== Transcription factor SOX-18 (SOX18), Homo sapiens ==

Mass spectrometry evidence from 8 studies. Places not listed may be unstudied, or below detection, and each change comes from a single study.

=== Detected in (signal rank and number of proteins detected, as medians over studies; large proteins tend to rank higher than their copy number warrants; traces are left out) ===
  coronary artery endothelial cells  rank 1800 of 3100 (1 study)
  endothelial colony forming cells  rank 4500 of 8300 (1 study)
  umbilical vein endothelial cells  rank 4000 of 6200 (2 studies, 3800 to 4200)
  HUVEC  rank 5000 of 8500 (1 study)
  aortic endothelial cells  rank 5200 of 8600 (1 study)
  brain endothelial cells  rank 5200 of 8500 (1 study)
  lung endothelial cells  rank 5700 of 8500 (1 study)
  liver endothelial cells  rank 5900 of 8400 (1 study)

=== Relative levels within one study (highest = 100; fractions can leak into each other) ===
  ALL-PO cells 100, HAL-01 cells 63, NALL-1 cells 38, P12-ICHIKAWA cells 19, down to COG-LL-319h cells 9

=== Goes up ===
  human HEK293T cells; MG132 vs DMSO in complete medium: 1.9x (n=4)
  human HEK293T cells; MG132 vs DMSO in cysteine-free medium: 2.8x (n=4)

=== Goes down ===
  human PANC-1 pancreatic cancer cells; RMC-7977 (168 h) vs DMSO: 2.2x (n=3)
  human umbilical vein endothelial cells (HUVEC) cultured under flow or static conditions; laminar shear stress vs static: 4.5x (n=4)
  human umbilical vein endothelial cells (HUVEC) cultured under flow or static conditions; oscillatory shear stress vs static: 2x (n=4)
  human umbilical vein endothelial cells (HUVEC) cultured under flow or static conditions; laminar vs oscillatory shear stress: 2.2x (n=4)